## At1g47820 – (thale cress) hypothetical protein, Arabidopsis thaliana

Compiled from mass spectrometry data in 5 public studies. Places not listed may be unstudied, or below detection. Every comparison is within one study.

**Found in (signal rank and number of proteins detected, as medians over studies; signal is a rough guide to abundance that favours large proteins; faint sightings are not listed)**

seedling — rank 2400 of 5400 (2 studies, 2200 to 2700)
whole plant — rank 4500 of 7700 (2 studies, 2300 to 6800)

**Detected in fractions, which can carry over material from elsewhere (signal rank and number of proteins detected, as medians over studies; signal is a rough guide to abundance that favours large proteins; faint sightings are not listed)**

cell suspension culture, soluble fraction — rank 920 of 6000 (1 study)